Slc39a5 – Zinc transporter ZIP5, Mus musculus [Q9D856]

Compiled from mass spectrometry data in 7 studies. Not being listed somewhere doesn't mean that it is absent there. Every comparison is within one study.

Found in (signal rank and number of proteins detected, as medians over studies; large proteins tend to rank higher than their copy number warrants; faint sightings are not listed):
  pancreas | no. 3800 of 7400 (2 studies, 3400 to 4200)
  intestinal crypts | no. 2800 of 4100 (1 study)
  ileum | no. 3500 of 6100 (1 study)
  intestinal epithelial cells | no. 4600 of 7300 (1 study)
  intestine | no. 5300 of 8000 (1 study)

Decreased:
  wild-type C. rodentium-attached cells (6 dpi) vs uninfected — EpCAM+ colonic epithelial cells sorted from distal colon of C57BL/6 mice — 2.5× (n=3)
  CRM12 C. rodentium-attached cells (6 dpi) vs uninfected — EpCAM+ colonic epithelial cells sorted from distal colon of C57BL/6 mice — 1.7× (n=3)
  cerulein-induced acute pancreatitis vs sham — pancreas of mice — 2.6× (n=6)